PIP2-8 (Probable aquaporin PIP2-8), Arabidopsis thaliana

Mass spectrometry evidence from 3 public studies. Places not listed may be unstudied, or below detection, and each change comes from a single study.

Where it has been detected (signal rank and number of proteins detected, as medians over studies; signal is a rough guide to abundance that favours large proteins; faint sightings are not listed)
- seedling (Arabidopsis thaliana with Actinacidiphila bryophytorum)	no. 1500 of 2400 (1 study)
- seedling (Arabidopsis thaliana with Actinacidiphila cocklensis)	no. 1500 of 2400 (1 study)

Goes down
- ciaf1-1 mutant vs wild type Col-0, in leaves of mature rosette of Arabidopsis thaliana: 1.3x (n=2)

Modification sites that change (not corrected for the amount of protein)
- K3 ubiquitination (K-ε-GG) (Q9ZVX8): dexamethasone (10 µM, 6 h, VND7 induction) vs mock, in VND7-VP16-GR line, in 10-day-old Arabidopsis thaliana seedlings: 2.5x higher (n=4)